Oryza sativa OsJ_24592 X8 domain-containing protein

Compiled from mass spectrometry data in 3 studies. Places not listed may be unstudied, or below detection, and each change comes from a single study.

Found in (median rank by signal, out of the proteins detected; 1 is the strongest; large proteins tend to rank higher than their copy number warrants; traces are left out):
* cultured cells  #370 of 1900 (1 study)
* leaf  #2000 of 7700 (2 studies, 1800 to 2200)
* seed  #3100 of 6000 (1 study)